## Macaca mulatta COL15A1, Collagen alpha-1(XV) chain

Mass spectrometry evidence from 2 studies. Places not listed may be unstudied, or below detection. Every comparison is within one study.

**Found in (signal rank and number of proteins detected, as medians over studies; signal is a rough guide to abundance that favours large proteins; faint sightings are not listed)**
  aortic arch  no. 330 of 4800 (1 study)
  fallopian tube  no. 390 of 6400 (1 study)
  adrenal gland  no. 550 of 7100 (1 study)
  femoral vein  no. 420 of 3300 (1 study)
  ovary  no. 500 of 4400 (1 study)
  skin of back  no. 690 of 5300 (1 study)
  ileocecum  no. 710 of 5300 (1 study)
  heart  no. 580 of 3300 (1 study)
  stomach  no. 850 of 6600 (1 study)
  duodenum  no. 1200 of 5900 (1 study)
  skeletal muscle  no. 740 of 2000 (1 study)
  facial skin  no. 990 of 3400 (1 study)
  pancreas  no. 1500 of 5300 (1 study)
  thyroid gland  no. 1500 of 5000 (1 study)
  lung  no. 2400 of 6200 (1 study)
  pituitary gland  no. 2700 of 7200 (1 study)
  thymus  no. 2700 of 6800 (1 study)
  spleen  no. 3900 of 6400 (1 study)

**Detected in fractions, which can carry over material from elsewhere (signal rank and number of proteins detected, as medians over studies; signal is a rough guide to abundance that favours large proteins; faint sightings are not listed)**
  amniotic fluid, depleted of abundant proteins  no. 270 of 1300 (1 study)

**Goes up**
  gestation day 135 vs day 85 — albumin-depleted amniotic fluid from pregnant rhesus macaques — 1.3× (n=7)